Title: Gallus gallus SGPL1 Uncharacterized protein

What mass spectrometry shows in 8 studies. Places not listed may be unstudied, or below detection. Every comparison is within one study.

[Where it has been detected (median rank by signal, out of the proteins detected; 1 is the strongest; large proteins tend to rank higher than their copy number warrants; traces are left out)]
- bursa of Fabricius (Gallus gallus with Reticuloendotheliosis virus)	no. 960 of 5600 (1 study)
- chondrogenic micromass culture	no. 1400 of 5900 (1 study)
- midbrain	no. 1500 of 5800 (1 study)
- liver	no. 2100 of 5300 (1 study)
- DT40 cells	no. 2200 of 5100 (2 studies, 2000 to 2400)
- brain	no. 2500 of 6300 (1 study)

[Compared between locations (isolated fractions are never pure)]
- Gallus gallus embryo cells; migrasomes (collagen) vs cell body: 1.7x higher (n=3)